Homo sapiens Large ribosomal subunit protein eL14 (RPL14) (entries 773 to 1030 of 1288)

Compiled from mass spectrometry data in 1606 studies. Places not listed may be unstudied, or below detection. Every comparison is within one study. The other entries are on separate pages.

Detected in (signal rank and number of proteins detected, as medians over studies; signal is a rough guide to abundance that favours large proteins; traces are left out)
KM12L4a cells  rank 1400 of 5600 (1 study)
BJ fibroblasts  rank 900 of 2500 (1 study)
UPMM2 cells  rank 990 of 3000 (1 study)
temporal artery  rank 1200 of 4200 (1 study)
lung airway cells  rank 700 of 1500 (1 study)
liver spheroids  rank 1100 of 3700 (2 studies, 680 to 1500)
ileal surface epithelium  rank 590 of 1100 (1 study)
HPAF-II cells  rank 950 of 2700 (3 studies, 470 to 1700)
pancreatic duct-like organoids  rank 1300 of 5200 (2 studies, 1200 to 1400)
left ventricle  rank 1300 of 5000 (5 studies, 710 to 1800)
left ventricle myocardium  rank 980 of 2800 (1 study)
meningioma  rank 860 of 2100 (1 study)
blood  rank 1100 of 3400 (1 study)
Tig120 fibroblasts  rank 1100 of 3500 (1 study)
SUIT-2.028 cells  rank 780 of 1700 (1 study)
tubulointerstitium  rank 670 of 1300 (1 study)
tumor interstitial fluid  rank 890 of 2200 (1 study)
MCF7 and T47D cells  rank 1600 of 7400 (1 study)
uterosacral ligament  rank 560 of 870 (1 study)
medulloblastoma  rank 1700 of 7700 (2 studies, 290 to 3000)
coronary artery  rank 560 of 880 (1 study)
temporal lobe  rank 1200 of 3800 (1 study)
thrombus  rank 910 of 2300 (1 study)
WI-38 cells  rank 960 of 2500 (1 study)
embryoid bodies  rank 1600 of 7200 (1 study)
NBL-S cells  rank 1200 of 3900 (1 study)
striatum  rank 570 of 840 (1 study)
circulating osteoprogenitor cells  rank 1000 of 2900 (1 study)
HPAC cells  rank 960 of 2400 (3 studies, 630 to 980)
skeletal muscle  rank 990 of 2600 (12 studies, middle half 820 to 1100)
BT12 cells  rank 950 of 2400 (1 study)
kidney  rank 1000 of 2700 (10 studies, middle half 440 to 1400)
lymphoblastoid cells  rank 1200 of 3600 (2 studies, 690 to 1700)
Hs 578T cells  rank 1500 of 5600 (2 studies, 1000 to 2000)
cerebellar white matter  rank 600 of 890 (1 study)
NB1 cells  rank 1800 of 8300 (2 studies, 410 to 3300)
GP2d cells  rank 1600 of 6200 (1 study)
tear fluid  rank 1100 of 3000 (5 studies, 830 to 1500)
neutrophils  rank 1100 of 2900 (5 studies, 670 to 1600)
KBM-7 cells  rank 1800 of 7500 (1 study)
iris  rank 1100 of 2800 (1 study)
kidney tubulointerstitium  rank 1700 of 6800 (1 study)
temporal cortex  rank 1400 of 4800 (2 studies, 1300 to 1600)
trophectoderm stem cells  rank 1100 of 3000 (1 study)
saliva (microbial community with Homo sapiens)  rank 690 of 1100 (1 study)
acute myeloid leukemia cells  rank 1400 of 4300 (1 study)
meninges  rank 1100 of 2800 (2 studies, 700 to 1500)
internal thoracic artery endothelial cells  rank 1100 of 3000 (1 study)
cervical squamous cell carcinoma cells  rank 1700 of 6300 (1 study)
DKFZ-BT66 cells  rank 1600 of 5700 (1 study)
Patu-T cells  rank 1100 of 2800 (1 study)
mitral valve  rank 1100 of 3000 (1 study)
sputum  rank 1000 of 2200 (2 studies, 460 to 1600)
cerebellum  rank 1300 of 3700 (4 studies, 890 to 1600)
motor cortex  rank 1200 of 3000 (1 study)
appendix  rank 970 of 2000 (1 study)
tear fluid and conjunctival cells  rank 720 of 1100 (1 study)
colon submucosa/wall  rank 1200 of 3000 (1 study)
LM2 cells  rank 1900 of 7400 (1 study)
prefrontal cortex  rank 1600 of 4900 (2 studies, 870 to 2300)
neural stem cell spheroids  rank 1200 of 2600 (1 study)
TEX cells  rank 1900 of 6800 (1 study)
urine  rank 1100 of 2100 (2 studies, 850 to 1300)
MCF7-TR cells  rank 830 of 1300 (1 study)
NLF cells  rank 1400 of 3600 (1 study)
synovial membrane  rank 1900 of 7000 (1 study)
Huh7 cells (Homo sapiens with SARS coronavirus)  rank 1900 of 6500 (1 study)
alveoli  rank 880 of 1400 (1 study)
451Lu cells  rank 1500 of 4000 (1 study)
cultured breast cell line  rank 2000 of 6900 (1 study)
HCCLM3 cells  rank 1900 of 5800 (1 study)
skeletal muscle fibers  rank 1100 of 2200 (7 studies, 390 to 1500)
outer annulus fibrosus  rank 970 of 1500 (1 study)
occipital artery  rank 1600 of 4200 (1 study)
iPSC-derived retinal pigment epithelium  rank 2200 of 7600 (1 study)
PANC-1 and stellate cell co-culture  rank 1200 of 2200 (1 study)
urothelial tumoroids  rank 1700 of 3800 (1 study)
retinal pigment epithelium  rank 2300 of 7100 (1 study)
urothelial tumor cells  rank 1600 of 3700 (1 study)
testis  rank 1700 of 3900 (2 studies, 690 to 2700)
infrarenal aorta  rank 1300 of 2300 (1 study)
spleen  rank 1600 of 3200 (1 study)
premotor cortex  rank 1900 of 3700 (1 study)
pancreatic stroma  rank 1400 of 2000 (1 study)
SCaBER cells  rank 2300 of 5400 (1 study)
soleus muscle  rank 2200 of 4700 (2 studies, 970 to 3300)
hippocampus  rank 2100 of 4200 (3 studies, 890 to 2400)
K029A cells  rank 2700 of 6600 (1 study)
dorsolateral prefrontal cortex  rank 1800 of 2800 (1 study)
OCI-Ly1 cells  rank 3000 of 7900 (1 study)
HFF cells infected with parasites (Toxoplasma gondii with Homo sapiens)  rank 2200 of 4000 (1 study)
nasal mucosa  rank 2200 of 4000 (1 study)
mesangial cells  rank 3800 of 6800 (1 study)
mammary xenograft tumor (Homo sapiens with Mus musculus)  rank 4900 of 8100 (1 study)

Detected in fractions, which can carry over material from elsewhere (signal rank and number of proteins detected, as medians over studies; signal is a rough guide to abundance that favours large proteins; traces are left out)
mammary epithelial cells, ribosomes  rank 8 of 880 (1 study)
HEK293 cells, polysome fractions 9-10  rank 20 of 2900 (1 study)
virions (Zaire ebolavirus with Homo sapiens)  rank 25 of 3300 (1 study)
engineered vascular tissue, ECM-enriched extract (guanidine)  rank 45 of 7800 (1 study)
HEK293 cells, polysome fractions 11-20  rank 29 of 2300 (1 study)
HEK293F cells, cytoplasm  rank 47 of 5700 (1 study)
Huh7 cells, polysomes (Homo sapiens with Zika virus)  rank 21 of 960 (1 study)
HEK293F cells, sucrose cushion pellet  rank 34 of 2000 (1 study)
iPSC-derived cardiac fibroblast matrix, decellularized extracellular matrix  rank 61 of 5700 (1 study)
MM.1S cells, cell surface  rank 50 of 2900 (1 study)
BEAS-2B cells, cytoplasm  rank 62 of 3800 (1 study)
MDA-MB-231 cells, nucleus  rank 70 of 4600 (1 study)
HT-1197 cells, amyloid fraction  rank 42 of 1500 (1 study)
NGP cells, plasma membrane  rank 82 of 5500 (1 study)
Huh7 cells, polysomes (Homo sapiens with Dengue virus)  rank 34 of 880 (1 study)
coronary artery endothelial cells, nucleus  rank 41 of 1200 (1 study)
Huh7 cells, polysomes (Homo sapiens with Poliovirus)  rank 41 of 990 (1 study)
IMR-5 cells, plasma membrane  rank 88 of 4500 (1 study)
IMR-90 cells, insoluble fraction  rank 110 of 7300 (1 study)
BLaER1 cells, chromatin  rank 100 of 4800 (1 study)
Huh7 cells, polysomes  rank 47 of 990 (1 study)
HEK293T cells, virus-like particles  rank 15 of 93 (1 study)
Expi293F cells, ribosomes  rank 32 of 410 (1 study)
HEK293 cells, extracellular vesicles  rank 44 of 770 (1 study)
SH-SY5Y cells, plasma membrane  rank 110 of 4600 (1 study)
foreskin fibroblasts, cytoplasm  rank 130 of 5900 (1 study)
HEK293 cells, exported nanoparticle-condensate complexes  rank 83 of 2500 (1 study)
PANC-1 cells, cell surface  rank 66 of 1400 (1 study)
vascular smooth muscle cells, extracellular vesicles  rank 110 of 3900 (1 study)
NLF cells, plasma membrane  rank 120 of 4300 (1 study)
16HBE14o- cells, microvesicles  rank 110 of 3800 (1 study)
HEK293 cells, Sarkosyl-soluble fraction  rank 110 of 3300 (1 study)
NCCIT cells, membranes  rank 110 of 3400 (1 study)
engineered vascular tissue, soluble extract  rank 170 of 8100 (1 study)
NB-EBC1 cells, plasma membrane  rank 130 of 5000 (1 study)
glioblastoma cells, mitochondria-associated membranes  rank 160 of 7500 (1 study)
MCF-7 cells, extracellular vesicles  rank 87 of 2100 (3 studies, 66 to 420)
OMM2.5 cells, extracellular vesicles  rank 76 of 1600 (1 study)
melanoma cells, 60S ribosomal subunits  rank 27 of 200 (1 study)
HEK293F cells, nucleus  rank 140 of 5100 (1 study)
fibroblasts, organelles  rank 160 of 6700 (1 study)
RL95-2 cells, extracellular vesicles  rank 77 of 1400 (1 study)
endometrial tumor, extracellular vesicles  rank 62 of 900 (1 study)
fibroblasts, organelles (Homo sapiens with Murine respirovirus)  rank 170 of 6700 (1 study)
SH-SY5Y cells, extracellular neuromelanin-like granules  rank 94 of 1900 (1 study)
substantia nigra, neuromelanin granules  rank 92 of 1800 (1 study)
16HBE14o- cells, microvesicles (Homo sapiens with Mycobacteroides abscessus)  rank 150 of 4500 (1 study)
BEAS-2B cells, nucleus  rank 140 of 3600 (1 study)
melanoma cells, 40S ribosomal subunits  rank 50 of 460 (1 study)
SUM159PT cells, lipid droplets  rank 60 of 620 (1 study)
endothelial cells, extracellular vesicles  rank 82 of 1100 (1 study)
rhabdomyosarcoma cells, membranes  rank 170 of 4500 (1 study)
HEK293F cells, microsomes  rank 150 of 3500 (1 study)
HEK293T cells, microsomes  rank 200 of 6400 (1 study)
kidney organoids, cellular fraction  rank 170 of 4100 (1 study)
RT4 cells, amyloid fraction  rank 96 of 1300 (1 study)
K562 cells, mitochondria insoluble fraction  rank 140 of 2700 (1 study)
HEK293F cells, cytosol  rank 150 of 2900 (1 study)
C91/PL cells, virions (Homo sapiens with Human T-lymphotropic virus 1)  rank 130 of 2100 (1 study)
foreskin fibroblasts, nucleus  rank 190 of 4500 (1 study)
T cells, extracellular vesicles  rank 70 of 560 (1 study)
T128 cells, cell surface  rank 160 of 2800 (1 study)
kidney organoids, extracellular matrix  rank 180 of 3500 (1 study)
H1299 cells, nuclear inclusions  rank 180 of 3300 (1 study)
MDA-MB-231 cells, cytosol  rank 200 of 4200 (1 study)
MT-2 cells, culture medium (Homo sapiens with human T-lymphotropic virus 1)  rank 88 of 830 (1 study)
iPSC-derived astrocytes, extracellular vesicles (Homo sapiens with JC polyomavirus)  rank 190 of 3600 (1 study)
neuroblastoma xenograft, plasma membrane  rank 200 of 4300 (1 study)
neuroblastoma tumoroids, culture medium  rank 110 of 1200 (1 study)
melanoma cells, 80S monosomes  rank 51 of 250 (1 study)
lung, insoluble fraction  rank 120 of 1400 (1 study)
A3.01 cells, extracellular vesicles  rank 91 of 770 (1 study)
liver, microsomes  rank 200 of 3800 (1 study)
U2OS cells, chromatin  rank 200 of 3600 (2 studies, 96 to 310)
fibroblasts, mitochondria-enriched membranes  rank 190 of 3100 (1 study)
Kelly cells, plasma membrane  rank 200 of 3400 (1 study)
MOLM-13 cells, mitochondria  rank 160 of 2100 (1 study)
A549 cells, nucleus  rank 140 of 1500 (1 study)
HCT116 cells, extracellular vesicles  rank 150 of 1800 (1 study)
SK-OV-3 cells, extracellular vesicles  rank 130 of 1200 (1 study)
umbilical vein endothelial cells, mitochondria (Homo sapiens with Acinetobacter baumannii)  rank 190 of 2600 (1 study)
cerebral cortex, sarkosyl-insoluble fraction  rank 160 of 1800 (1 study)
L363 cells, cell surface  rank 200 of 3000 (1 study)
fibroblasts, ribosomes  rank 80 of 400 (1 study)
SK-N-BE(2)-C cells, plasma membrane  rank 280 of 4900 (1 study)
AC16 cells, extracellular vesicles  rank 180 of 2000 (1 study)
ARH-77 cells, cell surface  rank 210 of 2500 (1 study)
induced pluripotent stem cells, mitochondria-enriched membranes  rank 240 of 3300 (1 study)
myoblasts, membranes  rank 230 of 3000 (1 study)
16HBE14o- cells, extracellular vesicles  rank 120 of 830 (1 study)
KU812 cells, RNA-binding proteome  rank 160 of 1400 (1 study)
THP-1 macrophages, lipid droplets  rank 170 of 1600 (1 study)
BEL-1 cells, cell surface  rank 210 of 2300 (1 study)
HEK293T cells, extracellular vesicles  rank 210 of 2300 (4 studies, 66 to 410)
SU-DHL-5 cells, chromatin  rank 250 of 3400 (1 study)
LoVo cells, extracellular vesicles  rank 190 of 2000 (1 study)
HEK293 cells, nucleoplasm  rank 260 of 3700 (2 studies, 200 to 330)
U-87 MG cells, histones  rank 77 of 320 (1 study)
C-33 A cells, cytoplasm  rank 210 of 2300 (1 study)
HEK293T cells, polyG inclusions  rank 99 of 520 (1 study)
KE-37 cells, centrosomes  rank 240 of 3000 (1 study)
AMO-1 cells, cell surface  rank 230 of 2600 (3 studies, 39 to 260)
K562 cells, mitochondria soluble fraction  rank 210 of 2200 (1 study)
MDA-MB-231 cells, membranes  rank 290 of 4300 (1 study)
NBL-S cells, plasma membrane  rank 310 of 4800 (1 study)
LAPC-4 cells, extracellular vesicles  rank 340 of 5600 (1 study)
U2OS cells, nucleus  rank 220 of 2300 (2 studies)
umbilical vein endothelial cells, mitochondria  rank 250 of 2900 (1 study)
prostate cancer cells, culture medium  rank 280 of 3600 (2 studies, 87 to 470)
MDA-MB-231 cells, extracellular vesicles  rank 210 of 1900 (5 studies, 74 to 620)
U2OS cells, microtubule-enriched residue  rank 250 of 2800 (1 study)
MIA PaCa-2 cells, cell surface  rank 180 of 1300 (1 study)
fetal cortex cerebroids, soluble ECM fraction  rank 260 of 2800 (1 study)
COLO 205 cells, extracellular vesicles  rank 220 of 2100 (1 study)
MRC-5 cells, membranes  rank 260 of 2800 (1 study)
HCT116 cells, nucleus  rank 270 of 3100 (4 studies, 200 to 670)
HT-29 cells, extracellular vesicles  rank 240 of 2300 (1 study)
U937 cells, culture medium  rank 230 of 2100 (1 study)
breast cancer bone metastatic cells, Dact1 condensates  rank 170 of 1100 (1 study)
myeloma plasma cells, cell surface  rank 230 of 2000 (1 study)
MOLM-14 cells, extracellular vesicles  rank 280 of 2800 (1 study)
HEK293 cells, cytosol  rank 250 of 2200 (2 studies, 61 to 440)
AGS cells, extracellular vesicles  rank 210 of 1400 (1 study)
AGS cells, extracellular vesicles (Homo sapiens with Helicobacter pylori)  rank 220 of 1600 (1 study)
EBV B lymphoblastoid cells, cell surface  rank 300 of 2700 (1 study)
T-47D cells, extracellular vesicles  rank 150 of 690 (1 study)
U2OS cells, mitochondria-enriched membranes  rank 360 of 3900 (1 study)
BV-173 cells, cell surface  rank 290 of 2500 (1 study)
cerebral cortex, microvessels  rank 450 of 6100 (1 study)
cingulate gyrus, sarkosyl-insoluble fraction  rank 190 of 1100 (1 study)
A549 cells, early endosomes (Homo sapiens with Influenza A virus)  rank 500 of 7400 (1 study)
placental mesenchymal stromal cells, extracellular vesicles  rank 170 of 880 (1 study)
HCT116 cells, membranes  rank 330 of 3100 (2 studies, 180 to 480)
HEK293 cells, mitochondria  rank 340 of 3100 (6 studies, 29 to 830)
THP-1 cells, culture medium  rank 270 of 2000 (1 study)
K562 cells, extracellular vesicles  rank 250 of 1700 (2 studies, 110 to 400)
liver, RIPA-soluble fraction  rank 290 of 2200 (1 study)
UM-UC-3 cells, extracellular matrix  rank 160 of 650 (1 study)
HEK293 cells, chromatin  rank 410 of 4500 (1 study)
HEK293T cells, mitoribosomes  rank 150 of 580 (1 study)
RPMI 8226 cells, cell surface  rank 330 of 2900 (2 studies, 320 to 340)
HPDE6-C7 cells, cell-derived extracellular matrix  rank 150 of 570 (1 study)
glomerulus, extracellular matrix-enriched fraction  rank 200 of 1100 (1 study)
K562 cells, mitochondria  rank 350 of 3100 (1 study)
activated naive B cells, organelles  rank 140 of 470 (1 study)
virions (Human betaherpesvirus 5 with Homo sapiens)  rank 310 of 2300 (2 studies, 190 to 420)
fibroblasts, nucleus  rank 530 of 6600 (1 study)
Jurkat cells, extracellular vesicles  rank 360 of 3100 (2 studies, 350 to 370)
liver, RIPA-insoluble fraction  rank 260 of 1600 (1 study)
liver, low-speed pellet  rank 400 of 3600 (1 study)
RS4;11 cells, cell surface  rank 340 of 2600 (1 study)
fibroblasts, nucleus (Homo sapiens with Murine respirovirus)  rank 550 of 6600 (1 study)
breast fibroblasts, extracellular vesicles  rank 230 of 1100 (1 study)
HEK293T cells, FUS droplets  rank 330 of 2400 (1 study)
T24 cells, extracellular matrix  rank 200 of 880 (1 study)
monocyte-derived macrophages, culture medium  rank 220 of 930 (1 study)
ARPE-19 cells, early endosomes  rank 360 of 2600 (1 study)
HUVEC, extracellular matrix deposit  rank 290 of 1700 (1 study)
PNT2 cells, membranes  rank 390 of 3000 (1 study)
brain microvascular endothelial cells, extracellular vesicles (Homo sapiens with Escherichia coli)  rank 250 of 1200 (1 study)
pancreatic cancer stem cells, culture medium  rank 280 of 1400 (1 study)
Jurkat cells, SMA-resistant membranes  rank 300 of 1500 (1 study)
lung adenocarcinoma cell lines, membranes  rank 370 of 2200 (1 study)
U2OS cells, SDS-insoluble fraction  rank 250 of 1000 (1 study)